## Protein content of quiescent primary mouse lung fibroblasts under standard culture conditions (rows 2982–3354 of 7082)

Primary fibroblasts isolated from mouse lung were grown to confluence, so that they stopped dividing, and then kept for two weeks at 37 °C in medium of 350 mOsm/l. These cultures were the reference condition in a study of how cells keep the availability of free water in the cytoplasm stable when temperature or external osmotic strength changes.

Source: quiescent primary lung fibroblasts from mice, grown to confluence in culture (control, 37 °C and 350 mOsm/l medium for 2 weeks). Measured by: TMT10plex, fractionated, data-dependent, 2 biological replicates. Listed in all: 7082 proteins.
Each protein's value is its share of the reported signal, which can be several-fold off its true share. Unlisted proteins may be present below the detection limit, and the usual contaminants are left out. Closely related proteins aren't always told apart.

2982. Man2b1 [60 ppm]
2983. Synj2bp [60 ppm]
2984. Sra1 [60 ppm]
2985. Smarca2 [60 ppm]
2986. Pcsk6 [60 ppm]
2987. Lig1 [60 ppm]
2988. Pir [60 ppm]
2989. Eif2b4 [60 ppm]
2990. Smarce1 [60 ppm]
2991. Efnb2 [59 ppm]
2992. Atp5mk [59 ppm]
2993. Nt5c3a [59 ppm]
2994. Trpm7 [59 ppm]
2995. Ttc27 [59 ppm]
2996. Exosc10 [59 ppm]
2997. Mogat2 [59 ppm]
2998. Slc33a1 [59 ppm]
2999. Ppp1r8 [59 ppm]
3000. Herc4 [59 ppm]
3001. Map2k2 [59 ppm]
3002. Polr2e [59 ppm]
3003. Mmp19 [59 ppm]
3004. Slc2a3 [59 ppm]
3005. Tecr [59 ppm]
3006. Mtres1 [59 ppm]
3007. Pdxk [59 ppm]
3008. Kif3a [59 ppm]
3009. Mrpl1 [59 ppm]
3010. Smarcc1 [59 ppm]
3011. Ddt [59 ppm]
3012. Tfip11 [59 ppm]
3013. Cetn3 [59 ppm]
3014. Eny2 [59 ppm]
3015. Chkb [59 ppm]
3016. Rp2 [59 ppm]
3017. Gripap1 [59 ppm]
3018. Dstyk [59 ppm]
3019. Rbck1 [58 ppm]
3020. Rptor [58 ppm]
3021. Pdhx [58 ppm]
3022. Irgq [58 ppm]
3023. Tpst1 [58 ppm]
3024. Inpp5a [58 ppm]
3025. Mcub [58 ppm]
3026. Shmt1 [58 ppm]
3027. Bcl2l1 [58 ppm]
3028. Mcam [58 ppm]
3029. Rufy1 [58 ppm]
3030. Nqo2 [58 ppm]
3031. Mix23 [58 ppm]
3032. Luc7l [58 ppm]
3033. Cyria [58 ppm]
3034. Atp6ap1 [58 ppm]
3035. Gyg1 [58 ppm]
3036. Rsl1d1 [58 ppm]
3037. Uvrag [58 ppm]
3038. Tbc1d10b [58 ppm]
3039. Lrrc40 [58 ppm]
3040. Alg1 [58 ppm]
3041. Cr1l [58 ppm]
3042. Csnk1a1 [58 ppm]
3043. Gla [58 ppm]
3044. Rps14 [58 ppm]
3045. Mospd2 [58 ppm]
3046. Arl8b [57 ppm]
3047. Ash2l [57 ppm]
3048. Dnaaf5 [57 ppm]
3049. Paf1 [57 ppm]
3050. Dhx8 [57 ppm]
3051. Abhd6 [57 ppm]
3052. Khdc4 [57 ppm]
3053. Pofut1 [57 ppm]
3054. Thoc7 [57 ppm]
3055. Znf207 [57 ppm]
3056. Mgat1 [57 ppm]
3057. Olfml3 [57 ppm]
3058. Rimoc1 [57 ppm]
3059. Ncoa5 [57 ppm]
3060. Riok3 [57 ppm]
3061. Anapc5 [57 ppm]
3062. Smpd3 [57 ppm]
3063. Ppt1 [57 ppm]
3064. Tep1 [57 ppm]
3065. Dip2a [57 ppm]
3066. Cert1 [57 ppm]
3067. Coro7 [57 ppm]
3068. Tut7 [57 ppm]
3069. Celf1 [57 ppm]
3070. Fbln1 [57 ppm]
3071. Pnkp [57 ppm]
3072. Ptpn1 [57 ppm]
3073. Epb41l3 [57 ppm]
3074. Kif21a [57 ppm]
3075. Cog7 [57 ppm]
3076. Ppp1cc [57 ppm]
3077. Snrpg [57 ppm]
3078. Efr3a [57 ppm]
3079. Derpc [57 ppm]
3080. Avl9 [57 ppm]
3081. Rab35 [57 ppm]
3082. Fosl2 [57 ppm]
3083. Edc3 [56 ppm]
3084. Ubqln4 [56 ppm]
3085. Prkd1 [56 ppm]
3086. Prpf38a [56 ppm]
3087. Rabep2 [56 ppm]
3088. Pum2 [56 ppm]
3089. Tbce [56 ppm]
3090. Ndufa5 [56 ppm]
3091. Nemf [56 ppm]
3092. Ntpcr [56 ppm]
3093. Fcho2 [56 ppm]
3094. Sike1 [56 ppm]
3095. Mms19 [56 ppm]
3096. Nfic [56 ppm]
3097. Spg21 [56 ppm]
3098. Cbfb [56 ppm]
3099. Ubr1 [56 ppm]
3100. Selenoo [56 ppm]
3101. Xab2 [56 ppm]
3102. Plin2 [56 ppm]
3103. Nudt5 [56 ppm]
3104. Rbbp4 [56 ppm]
3105. Pdgfrb [56 ppm]
3106. Adprs [56 ppm]
3107. Nop2 [56 ppm]
3108. Ap3m1 [56 ppm]
3109. Ikbkb [56 ppm]
3110. Qrich1 [56 ppm]
3111. Amotl1 [56 ppm]
3112. Cnp [56 ppm]
3113. Camsap2 [56 ppm]
3114. Ermp1 [56 ppm]
3115. Unc119b [56 ppm]
3116. Sirt2 [56 ppm]
3117. Arhgef5 [55 ppm]
3118. Strn4 [55 ppm]
3119. Camsap1 [55 ppm]
3120. Hs2st1 [55 ppm]
3121. Ggcx [55 ppm]
3122. Pum3 [55 ppm]
3123. Add3 [55 ppm]
3124. Filip1l [55 ppm]
3125. Kidins220 [55 ppm]
3126. Acy1 [55 ppm]
3127. Ncbp1 [55 ppm]
3128. Jph2 [55 ppm]
3129. Bop1 [55 ppm]
3130. Cxcl12 [55 ppm]
3131. Cdk4 [55 ppm]
3132. Man1a2 [55 ppm]
3133. Ppif [55 ppm]
3134. Podn [55 ppm]
3135. Rnf20 [55 ppm]
3136. Bcap29 [55 ppm]
3137. Ube2g2 [55 ppm]
3138. Msmo1 [55 ppm]
3139. Hdhd3 [55 ppm]
3140. Dnajc9 [55 ppm]
3141. Ctbs [55 ppm]
3142. Pnpla8 [55 ppm]
3143. Rab4b [55 ppm]
3144. Trappc6b [55 ppm]
3145. Fahd2a [55 ppm]
3146. Lsp1 [55 ppm]
3147. Il6st [54 ppm]
3148. Ctr9 [54 ppm]
3149. Tmsb15b1 [54 ppm]
3150. Sulf1 [54 ppm]
3151. Slc4a1ap [54 ppm]
3152. Zc3h18 [54 ppm]
3153. Stard10 [54 ppm]
3154. Npr3 [54 ppm]
3155. Pus10 [54 ppm]
3156. Zmiz1 [54 ppm]
3157. Pla2g6 [54 ppm]
3158. Sipa1 [54 ppm]
3159. Nat2 [54 ppm]
3160. Lancl2 [54 ppm]
3161. Ckap2 [54 ppm]
3162. Epb41 [54 ppm]
3163. Commd3 [54 ppm]
3164. Dpp9 [54 ppm]
3165. Rps6kb2 [54 ppm]
3166. Ctps2 [54 ppm]
3167. Dnase2 [54 ppm]
3168. Rps27 [54 ppm]
3169. Pgap1 [54 ppm]
3170. Ppp2r1b [54 ppm]
3171. Seh1l [54 ppm]
3172. Nup58 [54 ppm]
3173. Rps6ka1 [53 ppm]
3174. Mrrf [53 ppm]
3175. Rpl18 [53 ppm]
3176. Atg16l1 [53 ppm]
3177. Erlin1 [53 ppm]
3178. Dysf [53 ppm]
3179. Gpm6a [53 ppm]
3180. Mios [53 ppm]
3181. Taok3 [53 ppm]
3182. Creb1 [53 ppm]
3183. Usp24 [53 ppm]
3184. Acot13 [53 ppm]
3185. Mtmr7 [53 ppm]
3186. Cnot10 [53 ppm]
3187. Sema3d [53 ppm]
3188. Cdk18 [53 ppm]
3189. Commd5 [53 ppm]
3190. Sfswap [53 ppm]
3191. Rnase4 [53 ppm]
3192. Abcb10 [53 ppm]
3193. Wdr7 [53 ppm]
3194. Bcs1l [53 ppm]
3195. Tbc1d23 [53 ppm]
3196. Itm2c [53 ppm]
3197. Adamtsl4 [53 ppm]
3198. Aldh16a1 [53 ppm]
3199. Ate1 [53 ppm]
3200. Arl2 [53 ppm]
3201. Pin1 [53 ppm]
3202. Zmynd8 [53 ppm]
3203. Map3k7 [53 ppm]
3204. Tyw5 [53 ppm]
3205. Hyi [52 ppm]
3206. Prnp [52 ppm]
3207. Ndufb4 [52 ppm]
3208. Msrb3 [52 ppm]
3209. Crbn [52 ppm]
3210. Usp10 [52 ppm]
3211. Suds3 [52 ppm]
3212. Sorl1 [52 ppm]
3213. Usp16 [52 ppm]
3214. Ythdf1 [52 ppm]
3215. Bsdc1 [52 ppm]
3216. Akap10 [52 ppm]
3217. Ppp4r3a [52 ppm]
3218. Rsf1 [52 ppm]
3219. Rapgef2 [52 ppm]
3220. Rraga/Rragb [52 ppm]
3221. Ccdc90b [52 ppm]
3222. Fnbp1 [52 ppm]
3223. Git2 [52 ppm]
3224. Zc3h11a [52 ppm]
3225. Eif2b5 [52 ppm]
3226. Fundc2 [52 ppm]
3227. Micall1 [52 ppm]
3228. Stx8 [52 ppm]
3229. Nt5c2 [52 ppm]
3230. Mrpl11 [52 ppm]
3231. Rpl27 [52 ppm]
3232. Il1rap [52 ppm]
3233. Adss1 [51 ppm]
3234. Amdhd2 [51 ppm]
3235. Magi3 [51 ppm]
3236. Trappc12 [51 ppm]
3237. Spast [51 ppm]
3238. Ppig [51 ppm]
3239. Dlgap4 [51 ppm]
3240. Champ1 [51 ppm]
3241. Smg8 [51 ppm]
3242. Zc3h13 [51 ppm]
3243. Pgpep1 [51 ppm]
3244. Golm2 [51 ppm]
3245. Dynll1 [51 ppm]
3246. Pfkfb3 [51 ppm]
3247. Pik3r2 [51 ppm]
3248. Pdlim3 [51 ppm]
3249. Col4a6 [51 ppm]
3250. Abcf3 [51 ppm]
3251. Kri1 [51 ppm]
3252. Vnn1 [51 ppm]
3253. Wipf2 [51 ppm]
3254. Caap1 [51 ppm]
3255. Npc1 [51 ppm]
3256. Mtmr12 [51 ppm]
3257. Pdpr [51 ppm]
3258. Slc38a2 [51 ppm]
3259. Sh3pxd2a [51 ppm]
3260. Pex19 [51 ppm]
3261. Nherf2 [51 ppm]
3262. Crebbp [50 ppm]
3263. Lmcd1 [50 ppm]
3264. Gprc5a [50 ppm]
3265. Pbxip1 [50 ppm]
3266. Mmgt1 [50 ppm]
3267. Tmem126a [50 ppm]
3268. Vwa8 [50 ppm]
3269. Mtr [50 ppm]
3270. Stk38l [50 ppm]
3271. Armh3 [50 ppm]
3272. Lamp1 [50 ppm]
3273. Stx4 [50 ppm]
3274. Zc3h7b [50 ppm]
3275. Cnrip1 [50 ppm]
3276. Ado [50 ppm]
3277. Vps11 [50 ppm]
3278. Rbm28 [50 ppm]
3279. Pgs1 [50 ppm]
3280. Rab9a [50 ppm]
3281. Ndufs5 [50 ppm]
3282. Qsox2 [50 ppm]
3283. Armt1 [50 ppm]
3284. Atad1 [50 ppm]
3285. Rrp9 [50 ppm]
3286. Anks1a [50 ppm]
3287. Golt1b [50 ppm]
3288. Ndufaf1 [50 ppm]
3289. Rprd2 [50 ppm]
3290. Psmb8 [50 ppm]
3291. Ndufaf4 [50 ppm]
3292. Gstt1 [50 ppm]
3293. Aspscr1 [49 ppm]
3294. Prkg1 [49 ppm]
3295. Ralgapa1 [49 ppm]
3296. Sms [49 ppm]
3297. Psmd10 [49 ppm]
3298. Rragc [49 ppm]
3299. Sde2 [49 ppm]
3300. Faim [49 ppm]
3301. Rmdn3 [49 ppm]
3302. Nup43 [49 ppm]
3303. Ppp4r2 [49 ppm]
3304. Hmgn5 [49 ppm]
3305. Rbm3 [49 ppm]
3306. Fth1 [49 ppm]
3307. Runx1 [49 ppm]
3308. Abraxas2 [49 ppm]
3309. Gpkow [49 ppm]
3310. Rab33b [49 ppm]
3311. Irak4 [49 ppm]
3312. Washc1 [49 ppm]
3313. Sec11c [48 ppm]
3314. Rab23 [48 ppm]
3315. Smap [48 ppm]
3316. Septin6 [48 ppm]
3317. Cwc15 [48 ppm]
3318. Vti1b [48 ppm]
3319. Srpk2 [48 ppm]
3320. Mtfr1l [48 ppm]
3321. Tbk1 [48 ppm]
3322. Lrch3 [48 ppm]
3323. S100a13 [48 ppm]
3324. Dnaaf10 [48 ppm]
3325. Tbc1d10a [48 ppm]
3326. Q544V4, Vascular cell adhesion protein 1 [48 ppm]
3327. Lactb [48 ppm]
3328. Slc2a1 [48 ppm]
3329. Wipi2 [48 ppm]
3330. Lrrn4 [48 ppm]
3331. Acss2 [48 ppm]
3332. Traf6 [48 ppm]
3333. Isy1 [48 ppm]
3334. Tbck [48 ppm]
3335. Nagk [48 ppm]
3336. Bcas3 [48 ppm]
3337. Stn1 [48 ppm]
3338. Plgrkt [48 ppm]
3339. Abhd16a [48 ppm]
3340. Gatad2a [48 ppm]
3341. Mphosph10 [48 ppm]
3342. Pltp [48 ppm]
3343. Smad3 [48 ppm]
3344. Hdac4 [48 ppm]
3345. Slc39a7 [48 ppm]
3346. Spg7 [48 ppm]
3347. Pigk [48 ppm]
3348. Ciapin1 [48 ppm]
3349. Nelfb [48 ppm]
3350. Wtap [48 ppm]
3351. Amacr [48 ppm]
3352. Lamtor5 [48 ppm]
3353. Heatr5a [48 ppm]
3354. Vamp3 [48 ppm]